Mup14 Major urinary protein 12, Mus musculus

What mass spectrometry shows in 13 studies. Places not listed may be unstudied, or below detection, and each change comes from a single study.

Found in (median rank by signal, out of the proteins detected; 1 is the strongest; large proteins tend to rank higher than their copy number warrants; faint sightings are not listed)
- left atrium  no. 340 of 5500 (1 study)
- right atrium  no. 350 of 5500 (1 study)
- forepaw  no. 340 of 1800 (1 study)
- synovial fluid  no. 490 of 2000 (1 study)
- adipose tissue  no. 1600 of 6500 (1 study)
- quadriceps muscle  no. 1300 of 4000 (1 study)
- olfactory bulb  no. 1300 of 2800 (1 study)
- pancreas  no. 3500 of 7900 (1 study)

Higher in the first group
- AEP knockout vs wild type — kidney lysosomal fractions of mice — 5.4x (n=3)

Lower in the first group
- high-fat diet vs chow diet, both without exercise — blood plasma of male C57BL/6J mice — 2.7x (n=11)
- adenine-induced chronic kidney disease vs control diet, both vehicle-treated — blood serum of adult male C57BL/6JCrl mice — 6.5x (n=5)
- adenine-induced chronic kidney disease vs control diet, both vehicle-treated — tibial bone marrow of adult male C57BL/6JCrl mice — 3.5x (n=5)
- IMT vs vehicle, both on a chow diet — liver tissue of adult male C57BL/6N mice on a chow diet — 2.7x (n=3)
- IMT vs vehicle, both on a chow diet — ultrapure mitochondria isolated from liver of adult male C57BL/6N mice on a chow diet — 1.9x (n=3)
- old (19-21 months) vs young adult (3-4 months) — liver of mice — 2.7x (n=5)

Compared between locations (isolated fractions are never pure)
- left atrium vs left ventricle — heart tissue of mice — 1.6x higher (n=3)
- lobule layer 8 vs lobule layer 1 — hepatocytes sorted by CD73 and E-cadherin from mouse liver — 4.8x lower (n=5)
- right atrium vs right ventricle — heart tissue of mice — 1.7x higher (n=3)